Sesn3 – Sestrin-3 in Mus musculus

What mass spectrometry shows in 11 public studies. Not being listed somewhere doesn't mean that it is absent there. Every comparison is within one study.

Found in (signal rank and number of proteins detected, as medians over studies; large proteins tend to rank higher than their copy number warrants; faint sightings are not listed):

* activated CD4+ T cells — #2000 of 4800 (1 study)
* nucleus pulposus — #1900 of 4300 (1 study)
* spinal cord stem cell cultures — #3200 of 4900 (1 study)
* podocytes — #4000 of 7400 (1 study)
* striatum — #4600 of 8800 (1 study)
* round spermatids — #4600 of 7000 (1 study)
* B cells — #5100 of 7500 (1 study)

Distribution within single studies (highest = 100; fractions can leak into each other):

* fractions of neural stem cells: cytosol 100, whole 65, nucleus 31

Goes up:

* early pachytene vs zygotene spermatocytes — sorted male germ cells from mouse testis — 1.6-fold (n=3)
* early diplotene vs late pachytene spermatocytes — sorted male germ cells from mouse testis — 1.5-fold (n=3)

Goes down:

* LPS and IL-4 (24 h) vs naive — CD19+ B cells sorted from lymph nodes of adult C57BL/6 mice — 3.3-fold (n=3)
* anti-IgM + anti-CD40 (40 h) vs naive — B cells purified from lymph nodes of adult C57BL/6 mice — 2-fold (n=3)
* anti-IgM + anti-CD40 + IL-4 (40 h) vs naive — B cells purified from lymph nodes of adult C57BL/6 mice — 3.4-fold (n=3)
* anti-IgM + IL-4 (40 h) vs naive — B cells purified from lymph nodes of adult C57BL/6 mice — 2.5-fold (n=3)
* CD3/CD28 activation for 24 h vs non-stimulated, empty vector — primary CD4+ T cells from mice transduced with an empty vector — 2-fold (n=4)
* CD3/CD28 activation for 48 h vs non-stimulated, empty vector — primary CD4+ T cells from mice transduced with an empty vector — 1.6-fold (n=4)
* round spermatids vs late diplotene spermatocytes — sorted male germ cells from mouse testis — 2.3-fold (n=3)

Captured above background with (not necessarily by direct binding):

* LysoTag lysosome IP vs mock IP, wild-type VPS35 — anti-HA pull-downs from immortalized mouse embryonic fibroblasts — quantified only in WT lysosome IP (n=6)

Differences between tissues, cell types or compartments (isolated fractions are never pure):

* nucleus vs cytosol — mouse neural stem cells — 3.2-fold lower (n=4)